Title: rip3 (Putative zinc metalloprotease Rip3) in Mycobacterium tuberculosis [P9WHR1]

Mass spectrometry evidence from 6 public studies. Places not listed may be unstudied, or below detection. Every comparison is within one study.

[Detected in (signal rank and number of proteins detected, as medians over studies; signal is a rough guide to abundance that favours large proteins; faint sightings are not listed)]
- cultured cells [#360 of 2300 (6 studies, 160 to 1600)]

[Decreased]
- Mycobacterium tuberculosis H37Ra cells grown in 7H9 medium with OADC | corramycin (0.125x MIC, 5 d) vs DMSO | 2.2x (n=4)
- cell lysate of Mycobacterium tuberculosis clinical isolate S169 cultures | acid stress pH 4.5 vs pH 6.5 | 33x (n=3)